Vibrio natriegens at 20 °C: highest versus lowest salinity

Vibrio natriegens, a salt-marsh bacterium with exceptionally fast growth, is being developed as a host for synthetic biology. Bioreactor cultures at 20 °C and the highest salinity setting (S540) were compared with cultures at the lowest setting (S0) at the first sampling point. Bacteria counter high external salt by importing glycine betaine or synthesizing ectoine, which starts from aspartate via diaminobutyrate.

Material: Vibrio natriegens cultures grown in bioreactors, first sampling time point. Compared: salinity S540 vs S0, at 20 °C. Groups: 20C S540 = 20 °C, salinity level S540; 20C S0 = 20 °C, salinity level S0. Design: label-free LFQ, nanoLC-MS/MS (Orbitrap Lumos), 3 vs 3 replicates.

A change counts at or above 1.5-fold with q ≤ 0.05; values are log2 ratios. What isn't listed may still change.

Of 561 proteins compared, 6 were higher and 2 lower in “20C S540” than in “20C S0”.

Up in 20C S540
{"gene_name": "BA894_08440", "protein_name": "Glycine betaine ABC transporter substrate-binding protein", "log2_fold_change": "+6.5"}
{"gene_name": "BA894_18435", "protein_name": "Ligand-gated channel", "log2_fold_change": "+2.9"}
{"gene_name": "BA894_08420", "protein_name": "Diaminobutyrate--2-oxoglutarate transaminase", "log2_fold_change": "+2.1"}

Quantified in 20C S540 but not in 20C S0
{"gene": "BA894_08430", "protein_name": "Glycine betaine/L-proline ABC transporter ATP-binding protein", "replicates_detected": "3/3"}
{"gene": "murA", "protein_name": "UDP-N-acetylglucosamine 1-carboxyvinyltransferase", "replicates_detected": "3/3"}
{"gene": "BA894_03920", "protein_name": "Nucleoside triphosphate hydrolase", "replicates_detected": "3/3"}

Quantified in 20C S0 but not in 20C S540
{"gene": "BA894_09540", "protein_name": "Carboxynorspermidine/carboxyspermidine decarboxylase", "replicates_detected": "3/3"}
{"gene": "BA894_09550", "protein_name": "Aminotransferase class III", "replicates_detected": "3/3"}

Both the substrate-binding and ATP-binding parts of a glycine betaine ABC transporter rise, together with diaminobutyrate--2-oxoglutarate transaminase, the first committed enzyme of ectoine synthesis. Two enzymes of the carboxynorspermidine route to polyamines were detected only at low salt.